== Proteins in leaves of wild-type Nipponbare rice (Oryza sativa), uninoculated (rows 1–223 of 2899) ==

Leaves of wild-type rice (Oryza sativa cv. Nipponbare) that were not exposed to a pathogen were ground, and total protein was extracted and measured by label-free data-independent acquisition mass spectrometry. These plants serve as the baseline for a study of rice responses to the blast fungus Magnaporthe oryzae and to transgenic expression of the fungal xylanase MoXYL1.

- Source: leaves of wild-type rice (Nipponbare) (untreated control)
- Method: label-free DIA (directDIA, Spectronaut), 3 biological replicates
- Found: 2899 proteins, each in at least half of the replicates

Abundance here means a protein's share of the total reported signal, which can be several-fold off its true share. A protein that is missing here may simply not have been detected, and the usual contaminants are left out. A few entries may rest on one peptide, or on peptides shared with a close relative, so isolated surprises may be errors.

- RBCS1 Ribulose bisphosphate carboxylase small subunit, chloroplastic 2 [P18566]; 8.5%
- RCA Ribulose bisphosphate carboxylase/oxygenase activase, chloroplastic [P93431]; 6.3%
- ALDP Fructose-bisphosphate aldolase, chloroplastic [Q40677]; 2.6%
- CAB1R Chlorophyll a-b binding protein 1, chloroplastic [P12330]; 1.6%
- REFA1 Elongation factor 1-alpha [O64937]; 0.87%
- FBA3 Fructose-bisphosphate aldolase 3, cytoplasmic [Q5N725]; 0.86%
- RCABP89 Chlorophyll a-b binding protein, chloroplastic [Q10HD0]; 0.84%
- PSBS1 Photosystem II 22 kDa protein 1, chloroplastic [Q943K1]; 0.84%
- LOC_Os10g21290 Cytochrome f; 0.71%
- BAS1 2-Cys peroxiredoxin BAS1, chloroplastic [Q6ER94]; 0.63%
- LOC_Os12g23200 Photosystem I reaction center subunit XI, chloroplastic; 0.6%
- LFNR2 Ferredoxin--NADP reductase, leaf isozyme 2, chloroplastic [Q6ZFJ3]; 0.56%
- CAB2R Chlorophyll a-b binding protein 2, chloroplastic [P12331]; 0.55%
- CATA Catalase isozyme A [Q0E4K1]; 0.54%
- TPI Triosephosphate isomerase, cytosolic [P48494]; 0.51%
- LOC_Os03g03720 Glyceraldehyde-3-phosphate dehydrogenase; 0.5%
- LOC_Os11g26850 Adenosylhomocysteinase; 0.46%
- LOC_Os11g42500 Dirigent protein; 0.46%
- GAPC2 Glyceraldehyde-3-phosphate dehydrogenase 2, cytosolic [Q7FAH2]; 0.46%
- PETE Plastocyanin, chloroplastic [Q0DFC9]; 0.45%
- GLU Ferredoxin-dependent glutamate synthase, chloroplastic [Q69RJ0]; 0.43%
- GER5 Germin-like protein 8-14 [Q6ZBZ2]; 0.42%
- GLN2 Glutamine synthetase, chloroplastic [P14655]; 0.42%
- Os10g0478200 Malate dehydrogenase, cytoplasmic [Q7XDC8]; 0.4%
- PSAH Photosystem I reaction center subunit VI, chloroplastic [Q0DG05]; 0.4%
- LOC_Os03g56280 Malate dehydrogenase; 0.4%
- CLPC2 Chaperone protein ClpC2, chloroplastic [Q2QVG9]; 0.38%
- LOC_Os11g13890 Chlorophyll a-b binding protein, chloroplastic; 0.38%
- LOC_Os12g10580 Ribulose bisphosphate carboxylase large chain; 0.37%
- PIP1-2 Probable aquaporin PIP1-2 [Q7XSQ9]; 0.36%
- GSA Glutamate-1-semialdehyde 2,1-aminomutase, chloroplastic [Q6YZE2]; 0.36%
- RPE Ribulose-phosphate 3-epimerase, chloroplastic [Q9ZTP5]; 0.33%
- COMT Flavone 3'-O-methyltransferase 1 [Q6ZD89]; 0.32%
- LOC_Os10g21250 photosystem I; 0.32%
- H2B.3/H2B.4/H2B.10/… Histone H2B.3 [Q94JJ7]; 0.32%
- GLYI-11 Lactoylglutathione lyase [Q948T6]; 0.31%
- LOC_Os11g47760 Heat shock cognate 70 kDa protein, putative, expressed; 0.31%
- PORB Protochlorophyllide reductase B, chloroplastic [Q8W3D9]; 0.3%
- LOC_Os11g42550 Dirigent protein; 0.3%
- LOC_Os03g16920 Heat shock cognate 70 kDa protein, putative, expressed; 0.28%
- BIP4 Heat shock 70 kDa protein BIP4 [Q75HQ0]; 0.28%
- Os02g0718900 ADP,ATP carrier protein, mitochondrial [P31691]; 0.28%
- PIP2-6 Probable aquaporin PIP2-6 [Q7XLR1]; 0.28%
- PIP2-7 Probable aquaporin PIP2-7 [Q651D5]; 0.28%
- LOC_Os03g52840 Serine hydroxymethyltransferase; 0.28%
- CHLP Geranylgeranyl diphosphate reductase, chloroplastic [Q6Z2T6]; 0.28%
- LOC_Os12g17910 60 kDa chaperonin alpha subunit; 0.27%
- PSBS2 Photosystem II 22 kDa protein 2, chloroplastic [Q0J8R9]; 0.27%
- LTPL1 Non-specific lipid transfer protein-like 1 [Q6ASY2]; 0.27%
- PRXIIE-2 Peroxiredoxin-2E-2, chloroplastic [Q7F8S5]; 0.26%
- LOC_Os12g23180 Os12g0420200 protein; 0.25%
- ACT1 Actin-1 [Q10DV7]; 0.23%
- LOC_Os11g38260 Harpin binding protein 1, putative, expressed; 0.22%
- LOC_Os03g20100 Small ribosomal subunit protein bS1c; 0.22%
- TIP2-2 Probable aquaporin TIP2-2 [Q5Z6F0]; 0.21%
- LOC_Os03g16860 70 kDa heat shock protein; 0.21%
- Os03g0267300 Fructose-1,6-bisphosphatase, chloroplastic [O64422]; 0.21%
- CATB Catalase isozyme B [Q0D9C4]; 0.2%
- LOC_Os12g08770 Photosystem I reaction center subunit N, chloroplastic; 0.2%
- LOC_Os10g08930 40S ribosomal protein S20, putative, expressed; 0.19%
- LOC_Os03g04410 Aconitate hydratase; 0.19%
- LOC_Os03g56670 Photosystem I reaction center subunit III; 0.19%
- LOC_Os03g14450 phosphopyruvate hydratase; 0.19%
- Os12g0623900 5-methyltetrahydropteroyltriglutamate--homocysteine methyltransferase 1 [Q2QLY5]; 0.18%
- Os08g0242700 ACT domain-containing protein DS12, chloroplastic [Q0J709]; 0.18%
- LOC_Os10g35010 Chloroplast inner envelope protein, putative, expressed; 0.17%
- R40C1 Ricin B-like lectin R40C1 [Q10M12]; 0.17%
- APX2 L-ascorbate peroxidase 2, cytosolic [Q9FE01]; 0.16%
- Os05g0401100 UPF0603 protein Os05g0401100, chloroplastic [Q6ATY4]; 0.16%
- LOC_Os03g64210 60 kDa chaperonin alpha subunit; 0.16%
- LOC_Os10g35030 IAP100, putative, expressed; 0.16%
- Os02g0794700 Leucine aminopeptidase 2, chloroplastic [Q6K669]; 0.16%
- AT9 Acyl transferase 9 [Q9LGQ6]; 0.16%
- SODCP Superoxide dismutase [Cu-Zn], chloroplastic [P93407]; 0.16%
- FTSH1 ATP-dependent zinc metalloprotease FTSH 1, chloroplastic [Q5Z974]; 0.16%
- FRK2 Fructokinase-2 [Q0J8G4]; 0.15%
- Os01g0505400 2-hydroxyacyl-CoA lyase [Q0JMH0]; 0.15%
- HEMC Porphobilinogen deaminase, chloroplastic [Q6H6D2]; 0.15%
- LOC_Os03g50480 phosphoglucomutase (alpha-D-glucose-1,6-bisphosphate-dependent); 0.15%
- RPL11 Large ribosomal subunit protein uL5 [Q0DK10]; 0.15%
- PBF1 Proteasome subunit beta type-1 [O64464]; 0.14%
- Os02g0146600 Eukaryotic initiation factor 4A-3 [Q6Z2Z4]; 0.14%
- LOC_Os10g38710 glutathione transferase; 0.14%
- CFBP1 Fructose-1,6-bisphosphatase, cytosolic [Q0JHF8]; 0.14%
- LOC_Os03g03020 Large ribosomal subunit protein uL11c; 0.14%
- GAPC1 Glyceraldehyde-3-phosphate dehydrogenase 1, cytosolic [Q0J8A4]; 0.14%
- LOC_Os06g15990.1 Aldehyde dehydrogenase; 0.13%
- LOC_Os03g16980 UDP-glucuronic acid decarboxylase 1; 0.13%
- LOC_Os03g64020 Expressed protein; 0.13%
- GLO5 Glycolate oxidase 5 [Q6YT73]; 0.13%
- SAM2 S-adenosylmethionine synthase 2 [P93438]; 0.13%
- LOC_Os10g17280 ATP synthase subunit gamma, mitochondrial; 0.13%
- CEBIP Chitin elicitor-binding protein [Q8H8C7]; 0.13%
- PDX11 Probable pyridoxal 5'-phosphate synthase subunit PDX1.1 [Q69LA6]; 0.13%
- LOC_Os12g14930 ATP synthase protein MI25; 0.13%
- CAD8C Probable cinnamyl alcohol dehydrogenase 8C [Q6ERW7]; 0.12%
- NDKR Nucleoside diphosphate kinase 1 [Q07661]; 0.12%
- RAN2 GTP-binding nuclear protein Ran-2 [Q7GD79]; 0.12%
- Os12g0104800 Clathrin heavy chain 2 [Q2QYW2]; 0.12%
- POX22.3 Peroxidase 22.3 [Q7F1U0]; 0.12%
- Os03g0776000 Glucose-6-phosphate isomerase, cytosolic A [P42862]; 0.12%
- Os03g0406200 Elongation factor 1-delta 2 [Q40682]; 0.12%
- UGD3 UDP-glucose 6-dehydrogenase 3 [Q9AUV6]; 0.12%
- RPS27AA Ubiquitin-ribosomal protein eS31z fusion protein [Q9ARZ9]; 0.12%
- RPS8 Small ribosomal subunit protein eS8 [P49199]; 0.12%
- GDCSH Glycine cleavage system H protein, mitochondrial [A3C6G9]; 0.11%
- PRXIIC Peroxiredoxin-2C [Q9FR35]; 0.11%
- LOC_Os11g26860 glycine hydroxymethyltransferase; 0.11%
- FTSH2 ATP-dependent zinc metalloprotease FTSH 2, chloroplastic [Q655S1]; 0.11%
- LOC_Os03g22010 Peroxidase 2, putative, expressed; 0.11%
- LOC_Os03g62750 ARTEMIS protein, chloroplast, putative, expressed; 0.11%
- LOC_Os12g38640 Expressed protein; 0.11%
- Os04g0650000 Oryzain alpha chain [P25776]; 0.11%
- LOC_Os12g38000 60S ribosomal protein L2; 0.11%
- LOC_Os12g03880 60S acidic ribosomal protein P0; 0.11%
- LOC_Os03g38000 30S ribosomal protein S3, chloroplastic; 0.1%
- LFNR1 Ferredoxin--NADP reductase, leaf isozyme 1, chloroplastic [P41344]; 0.1%
- LOC_Os03g06230 Expressed protein; 0.1%
- Os01g0813400/ARF ADP-ribosylation factor 1 [Q06396]; 0.1%
- TUBB1 Tubulin beta-1 chain [Q43594]; 0.1%
- Os05g0573700 Ketol-acid reductoisomerase, chloroplastic [Q65XK0]; 0.1%
- LOC_Os10g30580 Cell division cycle protein 48, putative, expressed; 0.099%
- Os01g0357100 Ferredoxin--nitrite reductase, chloroplastic [Q42997]; 0.098%
- LOC_Os11g06750 Os11g0168200 protein; 0.098%
- PAL Phenylalanine ammonia-lyase [P14717]; 0.098%
- MDAR4 Monodehydroascorbate reductase 4, cytosolic [Q6ZJ08]; 0.098%
- CHLI Magnesium-chelatase subunit ChlI, chloroplastic [Q53RM0]; 0.097%
- DHAR1 Probable glutathione S-transferase DHAR1, cytosolic [Q65XA0]; 0.095%
- PIP2-1 Probable aquaporin PIP2-1 [Q8H5N9]; 0.095%
- Os12g0615400 2-methyl-6-phytyl-1,4-hydroquinone methyltransferase 2, chloroplastic [Q2QM69]; 0.095%
- Os11g0148500 Pyruvate kinase 1, cytosolic [Q2RAK2]; 0.094%
- MDAR3 Monodehydroascorbate reductase 3, cytosolic [Q652L6]; 0.093%
- LOC_Os03g04220 glutathione transferase; 0.092%
- ACT2 Actin-2 [A3C6D7]; 0.091%
- PPT1 Phosphoenolpyruvate/phosphate translocator 1, chloroplastic [Q69VR7]; 0.09%
- LOC_Os10g07210 Hsp20/alpha crystallin family protein, expressed; 0.09%
- LOC_Os11g02450 Elongation factor P, putative, expressed; 0.09%
- LOC_Os03g17070 ATP synthase B chain, chloroplast, putative, expressed; 0.09%
- LOC_Os11g33190 F-box domain containing protein, expressed; 0.089%
- G6PGH2 6-phosphogluconate dehydrogenase, decarboxylating 2, chloroplastic [Q2R480]; 0.089%
- PPT2 Phosphoenolpyruvate/phosphate translocator 2, chloroplastic [Q84QU8]; 0.089%
- LOC_Os03g51600 Tubulin alpha chain; 0.088%
- SUS1 Sucrose synthase 1 [P31924]; 0.087%
- PORA Protochlorophyllide reductase A, chloroplastic [Q7XKF3]; 0.087%
- LOC_Os03g04240 glutathione transferase; 0.086%
- ISPG 4-hydroxy-3-methylbut-2-en-1-yl diphosphate synthase (ferredoxin), chloroplastic [Q6K8J4]; 0.085%
- CPX Oxygen-dependent coproporphyrinogen-III oxidase, chloroplastic [Q7XPL2]; 0.085%
- TUBB3 Tubulin beta-3 chain [Q40665]; 0.084%
- APX1 L-ascorbate peroxidase 1, cytosolic [Q10N21]; 0.084%
- Os02g0621700 Succinate--CoA ligase [ADP-forming] subunit beta, mitochondrial [Q6K9N6]; 0.084%
- APX4 Probable L-ascorbate peroxidase 4, peroxisomal [Q6ZJJ1]; 0.083%
- Os07g0662500 Elongation factor 1-beta [P29545]; 0.083%
- Os09g0509200 Pyruvate dehydrogenase E1 component subunit beta-2, mitochondrial [Q0J0H4]; 0.082%
- Os08g0191100 Putative aconitate hydratase, cytoplasmic [Q6YZX6]; 0.082%
- UAM1 UDP-arabinopyranose mutase 1 [Q8H8T0]; 0.082%
- LOC_Os03g53800 Glycosyl hydrolase family 3 N terminal domain containing protein, expressed; 0.081%
- GSTF2 Probable glutathione S-transferase GSTF2 [O82451]; 0.081%
- ADI1 Ferredoxin-1, chloroplastic [Q0J8M2]; 0.081%
- PDC2 Pyruvate decarboxylase 2 [Q10MW3]; 0.08%
- LOC_Os12g09430 Transposable element protein, putative, Transposase_28; 0.079%
- ADH1 Alcohol dehydrogenase 1 [Q2R8Z5]; 0.079%
- Os07g0614500 Elongation factor 1-delta 1 [Q40680]; 0.079%
- ACC2 Acetyl-CoA carboxylase 2 [B9FK36]; 0.078%
- GLN1-1 Glutamine synthetase cytosolic isozyme 1-1 [P14656]; 0.078%
- PETs Polyprotein of EF-Ts, chloroplastic [Q2QP54]; 0.078%
- RAF1 Rubisco accumulation factor 1, chloroplastic [Q7XDY9]; 0.077%
- TRXM Thioredoxin M5, chloroplastic [Q9ZP20]; 0.077%
- LOC_Os03g53860 Glycosyl hydrolase family 3 N terminal domain containing protein, expressed; 0.076%
- BIP1 Heat shock 70 kDa protein BIP1 [Q6Z7B0]; 0.076%
- LOC_Os12g38170 Os12g0569500 protein; 0.076%
- PDIL1-1 Protein disulfide isomerase-like 1-1 [Q53LQ0]; 0.075%
- LOC_Os11g32260 Alpha-mannosidase; 0.075%
- PLD1 Phospholipase D alpha 1 [Q43007]; 0.075%
- LOC_Os12g21798 Small ribosomal subunit protein eS1; 0.074%
- SDH1 Succinate dehydrogenase [ubiquinone] flavoprotein subunit, mitochondrial [Q6ZDY8]; 0.074%
- RACK1A Small ribosomal subunit protein RACK1z [P49027]; 0.073%
- LOC_Os03g50540 NADH-ubiquinone oxidoreductase 75 kDa subunit, mitochondrial, putative, expressed; 0.073%
- 4CL3 4-coumarate--CoA ligase 3 [Q6ETN3]; 0.073%
- Os08g0548900 Proteasome subunit alpha type-7-A [Q6YT00]; 0.071%
- LOC_Os11g29190 Small ribosomal subunit protein uS7c; 0.07%
- AGPS2 Glucose-1-phosphate adenylyltransferase small subunit 2, chloroplastic/amyloplastic/cytosolic [P15280]; 0.07%
- FRK1 Fructokinase-1 [Q0JGZ6]; 0.07%
- LOC_Os03g27260 40S ribosomal protein S6; 0.069%
- LOC_Os11g24450 2-oxoglutarate/malate translocator (Clone OMT103), mitochondrial membrane-proso millet; 0.069%
- PBD1 Proteasome subunit beta type-2 [Q9LST6]; 0.069%
- LOC_Os12g32240 Eukaryotic translation initiation factor 5A; 0.069%
- LOC_Os10g38700 Glutathione S-transferase; 0.069%
- PAP3 Probable plastid-lipid-associated protein 3, chloroplastic [Q7XBW5]; 0.069%
- TROL Protein THYLAKOID RHODANESE-LIKE, chloroplastic [Q6ETQ7]; 0.068%
- LOC_Os03g55090 Alpha-1,4 glucan phosphorylase; 0.068%
- MSRA4 Peptide methionine sulfoxide reductase A4, chloroplastic [Q336R9]; 0.067%
- GLO1 Glycolate oxidase 1 [Q10CE4]; 0.067%
- Os03g0815200 Probable methylenetetrahydrofolate reductase (NADH) [Q75HE6]; 0.066%
- LOC_Os12g36194 Nucleoside diphosphate kinase; 0.066%
- AGD2 Probable LL-diaminopimelate aminotransferase, chloroplastic [Q10MQ2]; 0.066%
- RPS20 Small ribosomal subunit protein uS10 [P35686]; 0.065%
- PDX12 Probable pyridoxal 5'-phosphate synthase subunit PDX1.2 [Q8W3D0]; 0.064%
- Os06g0152100 Profilin LP04 [Q5VMJ3]; 0.064%
- LOC_Os03g21490 ATP-dependent transporter ycf16, putative, expressed; 0.064%
- Os08g0562700 Puromycin-sensitive aminopeptidase [B7EA73]; 0.064%
- petC Cytochrome b6-f complex iron-sulfur subunit, chloroplastic [Q69S39]; 0.063%
- VDAC2 Mitochondrial outer membrane protein porin 2 [Q6L5I5]; 0.063%
- GDH1 Glutamate dehydrogenase 1, mitochondrial [Q852M0]; 0.063%
- LOC_Os12g08830 Os12g0190200 protein; 0.062%
- SUS2 Sucrose synthase 2 [P30298]; 0.062%
- Os09g0277800 Enoyl-[acyl-carrier-protein] reductase [NADH] 2, chloroplastic [Q6H5J0]; 0.062%
- PPOX1 Protoporphyrinogen oxidase, chloroplastic [Q9AR38]; 0.061%
- LOC_Os03g05980 30S ribosomal protein S4, chloroplastic; 0.061%
- LOC_Os03g19360 Uncharacterized protein; 0.061%
- GLN1-2 Glutamine synthetase cytosolic isozyme 1-2 [P14654]; 0.061%
- RIC1 Ras-related protein RIC1 [P40392]; 0.06%
- Os03g0337600 Uroporphyrinogen decarboxylase 2, chloroplastic [Q10LR9]; 0.06%
- RPS4 Small ribosomal subunit protein eS4 [P49398]; 0.059%
- BADH2 Betaine aldehyde dehydrogenase 2 [Q84LK3]; 0.059%
- LOC_Os10g28000 glutathione-disulfide reductase; 0.058%
- LOC_Os03g04260 glutathione transferase; 0.058%
- GME-1 GDP-mannose 3,5-epimerase 1 [A3C4S4]; 0.058%
- CATC Catalase isozyme C [Q10S82]; 0.058%
- ACLB-1 ATP-citrate synthase beta chain protein 1 [Q93VT8]; 0.058%
- LOC_Os12g08760 Carboxyvinyl-carboxyphosphonate phosphorylmutase, putative, expressed; 0.057%
- TUBB6 Tubulin beta-6 chain [Q76FS3]; 0.057%
- TPP2 Tripeptidyl-peptidase 2 [Q6ESI7]; 0.057%
- LOC_Os03g52690 CBS domain containing protein, expressed; 0.057%

As expected for green leaf tissue, the top of the list is dominated by photosynthetic and Calvin-cycle proteins, led by the Rubisco small subunit and Rubisco activase, with chlorophyll a/b-binding proteins and chloroplast fructose-bisphosphate aldolase close behind. Photorespiratory and nitrogen-assimilation enzymes such as catalase, ferredoxin-dependent glutamate synthase and chloroplast glutamine synthetase also rank high.